**LOC107945794 (Aconitate hydratase) in Gossypium hirsutum**

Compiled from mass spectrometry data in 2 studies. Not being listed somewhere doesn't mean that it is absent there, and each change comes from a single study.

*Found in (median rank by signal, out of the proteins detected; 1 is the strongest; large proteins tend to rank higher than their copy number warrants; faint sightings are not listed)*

* pollen, uninucleate microspore stage	rank 120 of 4400 (1 study)
* pollen, binucleate microspore stage	rank 160 of 4500 (1 study)
* pollen, tetrad stage	rank 190 of 4400 (1 study)
* anther	rank 380 of 3100 (1 study)
* pollen	rank 240 of 810 (1 study)
* mature pollen	rank 560 of 4400 (1 study)
* leaf	rank 1200 of 3000 (1 study)